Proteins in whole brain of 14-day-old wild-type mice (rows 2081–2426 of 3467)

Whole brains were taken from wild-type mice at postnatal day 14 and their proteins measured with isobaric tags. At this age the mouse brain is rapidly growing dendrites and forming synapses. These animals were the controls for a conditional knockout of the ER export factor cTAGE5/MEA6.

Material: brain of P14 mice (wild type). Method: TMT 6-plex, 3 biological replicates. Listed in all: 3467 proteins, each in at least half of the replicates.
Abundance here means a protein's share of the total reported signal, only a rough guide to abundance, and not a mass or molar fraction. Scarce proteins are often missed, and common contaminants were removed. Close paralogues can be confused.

rank,symbol,protein_id,abundance (ppm)
2081,Prkra,Q9WTX2,120
2082,Dip2a,Q8BWT5,120
2083,Gde1,Q9JL56,120
2084,Ric8a,Q3TIR3,120
2085,Ethe1,Q9DCM0,120
2086,Cr1l,Q64735,120
2087,Cops7a,Q9CZ04,120
2088,Acadsb,Q9DBL1,120
2089,Csnk2a2,O54833,120
2090,Shisa7,Q8C3Q5,120
2091,Lcmt1,A2RTH5,120
2092,Gfra2,O08842,120
2093,Larp4b,Q6A0A2,120
2094,Plcl1,Q3USB7,120
2095,Snta1,Q61234,120
2096,Babam2,Q8K3W0,120
2097,Eps8,Q08509,120
2098,Gigyf2,Q6Y7W8,120
2099,Pcyt2,Q922E4,120
2100,Pfdn6,Q03958,120
2101,Rab3gap1,Q80UJ7,120
2102,Rapgef1,Q91ZZ2,120
2103,Septin11,Q8C1B7,120
2104,Mrpl22,Q8BU88,120
2105,Smpd3,Q9JJY3,120
2106,Arih1,Q9Z1K5,120
2107,Myh14,Q6URW6,120
2108,Emc7,Q9EP72,120
2109,Pcdh10,Q925I8,120
2110,Gsta4,P24472,120
2111,Taok2,Q6ZQ29,120
2112,Gnai2,P08752,120
2113,Rasgrf1,P27671,120
2114,Trim9,Q8C7M3,120
2115,Lcp1,Q61233,120
2116,Gtpbp1,O08582,120
2117,Czib,Q8BHG2,120
2118,Pde4b,B1AWC8,120
2119,Diras1,Q91Z61,120
2120,Pdcl3,Q8BVF2,120
2121,Gatad2b,Q8VHR5,120
2122,Magee1,Q6PCZ4,120
2123,Slc14a1,Q8VHL0,120
2124,Nucks1,Q80XU3,120
2125,Dock7,Q8R1A4,120
2126,Ndufb4,Q9CQC7,120
2127,Pcyox1,Q9CQF9,120
2128,Bag5,Q8CI32,120
2129,Srm,Q64674,120
2130,Mycbp2,Q7TPH6,120
2131,Pgap1,Q3UUQ7,120
2132,Ccdc93,Q7TQK5,120
2133,Kif5a,P33175,120
2134,Dclk2,Q6PGN3,120
2135,Mrps35,Q8BJZ4,120
2136,Cstf2,Q8BIQ5,120
2137,Tacc2,Q9JJG0,120
2138,Itpa,Q9D892,120
2139,Aldh9a1,Q9JLJ2,120
2140,Mlf2,Q99KX1,120
2141,Tmem132a,Q922P8,120
2142,Slc12a2,P55012,120
2143,Ppih,Q9D868,120
2144,Asap2,Q7SIG6,120
2145,Ttr,P07309,120
2146,Stim1,P70302,120
2147,Purg,Q8R4E6,120
2148,Ube3c,Q80U95,120
2149,Rap2b,P61226,120
2150,Mmab,Q9D273,120
2151,Sf3a2,Q62203,120
2152,Ciapin1,Q8WTY4,120
2153,Ppp2r5e,Q61151,120
2154,Cfl2,P45591,120
2155,Adcy9,P51830,120
2156,Rptor,Q8K4Q0,120
2157,Ndufb10,Q9DCS9,120
2158,Ate1,Q9Z2A5,120
2159,Cntnap1,O54991,120
2160,H1-1,P43275,120
2161,Igsf8,Q8R366,120
2162,Tomm34,Q9CYG7,120
2163,Rims4,P60191,120
2164,Ndufb3,Q9CQZ6,120
2165,Aarsd1,Q3THG9,120
2166,Stxbp5,Q8K400,120
2167,Stxbp6,Q8R3T5,120
2168,Eif2b5,Q8CHW4,120
2169,Sart1,Q9Z315,120
2170,Hmgn3,Q9DCB1,120
2171,Dnajc10,Q9DC23,120
2172,Ech1,O35459,120
2173,Lypla2,Q9WTL7,120
2174,Ppil1,Q9D0W5,110
2175,Atad1,Q9D5T0,110
2176,Rab24,P35290,110
2177,Vps52,Q8C754,110
2178,Suox,Q8R086,110
2179,Stau1,Q3U7A6,110
2180,Pgm2,Q7TSV4,110
2181,Elp1,Q7TT37,110
2182,Iqsec3,Q3TES0,110
2183,RtcA,Q9D7H3,110
2184,Slc17a6,Q8BLE7,110
2185,Rab31,Q921E2,110
2186,Ksr1,Q61097,110
2187,Rnf20,Q5DTM8,110
2188,Arfgap3,Q9D8S3,110
2189,Mrpl57,Q9CQF8,110
2190,Vamp7,P70280,110
2191,Kif1b,Q60575,110
2192,Arf4,P61750,110
2193,Cacna2d3,Q9Z1L5,110
2194,Hm13,Q9D8V0,110
2195,Dis3l2,Q8CI75,110
2196,Psmd9,Q9CR00,110
2197,Prune1,Q8BIW1,110
2198,Lnpk,Q7TQ95,110
2199,Lrrc4b,P0C192,110
2200,Neto2,Q8BNJ6,110
2201,Fam171b,Q14CH0,110
2202,Tsnax,Q9QZE7,110
2203,Timm8b,P62077,110
2204,Zmpste24,Q80W54,110
2205,Arpp21,Q9DCB4,110
2206,Braf,P28028,110
2207,Acbd5,Q5XG73,110
2208,Fech,P22315,110
2209,Slc16a1,P53986,110
2210,Mrps22,Q9CXW2,110
2211,Igf2r,Q07113,110
2212,Afap1,Q80YS6,110
2213,Svop,Q8BFT9,110
2214,Pex5l,F8SLP9,110
2215,Uap1,Q91YN5,110
2216,Mtmr2,Q9Z2D1,110
2217,Gprasp1,Q5U4C1,110
2218,Aacs,Q9D2R0,110
2219,Slc13a5,Q67BT3,110
2220,Inpp1,P49442,110
2221,Map4k3,Q99JP0,110
2222,Mif,P34884,110
2223,Slc9a7,Q8BLV3,110
2224,Tmem63b,Q3TWI9,110
2225,Sarnp,Q9D1J3,110
2226,Zc3h18,Q0P678,110
2227,Atp6v1g1,Q9CR51,110
2228,Asph,Q8BSY0,110
2229,Necab1,Q8BG18,110
2230,Akt3,Q9WUA6,110
2231,Ccnyl1,D3YUJ3,110
2232,Cirbp,P60824,110
2233,Clstn3,Q99JH7,110
2234,Dcaf7,P61963,110
2235,Snx4,Q91YJ2,110
2236,Arhgap5,P97393,110
2237,Mecr,Q9DCS3,110
2238,Sec14l2,Q99J08,110
2239,Arglu1,Q3UL36,110
2240,Sltm,Q8CH25,110
2241,Nsd1,O88491,110
2242,Pfdn1,Q9CWM4,110
2243,Apool,Q78IK4,110
2244,Arl6ip1,Q9JKW0,110
2245,Tmem33,Q9CR67,110
2246,Ppm1e,Q80TL0,110
2247,Thtpa,Q8JZL3,110
2248,Timm10,P62073,110
2249,Pick1,Q62083,110
2250,Pbdc1,Q9D0B6,110
2251,Kiaa1549,Q68FD9,110
2252,Pitpnc1,Q8K4R4,110
2253,Tsr2,Q8C8T8,110
2254,Rmdn3,Q3UJU9,110
2255,Ttc1,Q91Z38,110
2256,Ociad2,Q9D8W7,110
2257,Sez6l2,Q4V9Z5,110
2258,GOLGA7B/Golga7,Q9D428,110
2259,Slc4a8,Q8JZR6,110
2260,Ppp1r13b,Q62415,110
2261,Scg3,P47867,110
2262,Naa25,Q8BWZ3,110
2263,Hbb-b2,P02089,110
2264,Ddx21,Q9JIK5,110
2265,Mri1,Q9CQT1,110
2266,Tbcc,Q8VCN9,110
2267,Flad1,Q8R123,110
2268,Mrps27,Q8BK72,110
2269,Tceal6,Q9DB24,110
2270,Magohb/Magoh,Q9CQL1,110
2271,Mbnl1/Mbnl2,Q9JKP5,110
2272,Arpp19,P56212,110
2273,Nt5c3a,Q9D020,110
2274,Ankfy1,Q810B6,110
2275,Rcn1,Q05186,110
2276,Map4k5,Q8BPM2,110
2277,Gria1,P23818,110
2278,Sri,Q6P069,110
2279,Gbe1,Q9D6Y9,110
2280,Nwd2,Q6P5U7,110
2281,Arsa,P50428,110
2282,Wdr48,Q8BH57,110
2283,Lmo7,B7ZN52,110
2284,Setd3,Q91WC0,110
2285,Reps2,Q80XA6,110
2286,Agfg2,Q80WC7,110
2287,Atg3,Q9CPX6,110
2288,Rpap3,Q9D706,110
2289,Wdr41,Q3UDP0,110
2290,Ralgapa1,Q6GYP7,110
2291,mt-Nd5,Q9MD82,110
2292,Wdr26,Q8C6G8,100
2293,Fnbp1,Q80TY0,100
2294,Hdac2,P70288,100
2295,Slc44a2,Q8BY89,100
2296,Ralb,Q9JIW9,100
2297,Asic1,Q6NXK8,100
2298,Dctn6,Q9WUB4,100
2299,Hnrnph1,O35737,100
2300,Mrpl53,Q9D1H8,100
2301,Pacs2,Q3V3Q7,100
2302,Tmem160,Q9D938,100
2303,Ajm1,A2AJA9,100
2304,Get3,O54984,100
2305,Psma2,P49722,100
2306,Minpp1,Q9Z2L6,100
2307,Akt1,P31750,100
2308,Aimp2,Q8R010,100
2309,Sv2c,Q69ZS6,100
2310,Slc2a13,Q3UHK1,100
2311,Tm9sf2,P58021,100
2312,Gja1,P23242,100
2313,Stk32c,Q8QZV4,100
2314,Armc10,Q9D0L7,100
2315,Rcc2,Q8BK67,100
2316,Carm1,Q9WVG6,100
2317,Rufy1,Q8BIJ7,100
2318,Spryd4,Q91WK1,100
2319,Rbm12,Q8R4X3,100
2320,Pde1a,Q61481,100
2321,Dgkb,Q6NS52,100
2322,Mpp3,O88910,100
2323,Nid1,P10493,100
2324,Wipi2,Q80W47,100
2325,Ankrd17,Q99NH0,100
2326,Edc3,Q8K2D3,100
2327,Acyp1,P56376,100
2328,Prdx3,P20108,100
2329,Qki,Q9QYS9,100
2330,Ccdc25,Q78PG9,100
2331,Abi2,P62484,100
2332,Pam16,Q9CQV1,100
2333,Lman2,Q9DBH5,100
2334,Tmem70,Q921N7,100
2335,Usp8,Q80U87,100
2336,Aprt,P08030,100
2337,Txndc5,Q91W90,100
2338,Hint3,Q9CPS6,100
2339,Ubxn1,Q922Y1,100
2340,Vps39,Q8R5L3,100
2341,Cox7a2,P48771,100
2342,Cdk14,O35495,100
2343,Fads1,Q920L1,100
2344,Snx12,O70493,100
2345,Syngr3,Q8R191,100
2346,Cdh2,P15116,100
2347,Epha7,Q61772,100
2348,Suclg2,Q9Z2I8,100
2349,Nbas,E9Q411,100
2350,Tmem109,Q3UBX0,100
2351,Eri3,Q8C460,100
2352,Galk1,Q9R0N0,99
2353,Fto,Q8BGW1,99
2354,Dlgap1,Q9D415,99
2355,Ppp1cc,P63087,99
2356,Hmgb2,P30681,99
2357,Ube2i,P63280,99
2358,Pcsk1n,Q9QXV0,99
2359,Crot,Q9DC50,99
2360,Sh3pxd2b,A2AAY5,99
2361,Prdx4,O08807,99
2362,Ppp1r2,Q9DCL8,99
2363,Mrps10,Q80ZK0,99
2364,Elmo1,Q8BPU7,98
2365,Pck2,Q8BH04,98
2366,Slc2a3,P32037,98
2367,Nmral1,Q8K2T1,98
2368,Oxnad1,Q8VE38,98
2369,Snw1,Q9CSN1,98
2370,Abhd10,Q6PE15,98
2371,Pip5k1a,P70182,98
2372,Acadm,P45952,98
2373,Eipr1,Q8K0G5,98
2374,Csnk2a1,Q60737,98
2375,C1qtnf4,Q8R066,98
2376,Macroh2a1,Q9QZQ8,98
2377,Snx5,Q9D8U8,97
2378,Thumpd1,Q99J36,97
2379,Eif2a,Q8BJW6,97
2380,Arpin,Q9D0A3,97
2381,Ptrhd1,D3Z4S3,97
2382,Kpna3,O35344,97
2383,Syap1,Q9D5V6,97
2384,Sdr39u1,Q5M8N4,97
2385,Smap,Q9R0P4,97
2386,Emc2,Q9CRD2,97
2387,Nup93,Q8BJ71,97
2388,Hibadh,Q99L13,97
2389,Pex19,Q8VCI5,97
2390,Gclm,O09172,97
2391,Lrrtm1,Q8K377,97
2392,Gprin3,Q8BWS5,96
2393,Bcr,Q6PAJ1,96
2394,Cog5,Q8C0L8,96
2395,Ampd3,O08739,96
2396,Spg7,Q3ULF4,96
2397,Iscu,Q9D7P6,96
2398,Dock9,Q8BIK4,96
2399,Ubqln2,Q9QZM0,96
2400,Abhd6,Q8R2Y0,96
2401,Ppp4c,P97470,96
2402,Csnk1g1,Q8BTH8,96
2403,Nfu1,Q9QZ23,96
2404,Ppp2r5a,Q6PD03,96
2405,Pcyt1b,Q811Q9,95
2406,Rasal2,D3YUS5,95
2407,Cwc15,Q9JHS9,95
2408,Cops7b,Q8BV13,95
2409,Arvcf,P98203,95
2410,Xrn2,Q9DBR1,95
2411,Ramac,Q9CQY2,95
2412,Ankib1,Q6ZPS6,95
2413,Ppfia4,B8QI36,95
2414,Mccc2,Q3ULD5,95
2415,Serinc1,Q9QZI8,95
2416,Uchl5,Q9WUP7,95
2417,Sel1l,Q9Z2G6,95
2418,Mprip,P97434,95
2419,Rims2,Q9EQZ7,95
2420,Abcf3,Q8K268,95
2421,Ndufb7,Q9CR61,95
2422,Mapk8ip1,Q9WVI9,94
2423,Clpx,Q9JHS4,94
2424,Gipc1,Q9Z0G0,94
2425,Btf3l4,Q9CQH7,94
2426,Mrpl41,Q9CQN7,94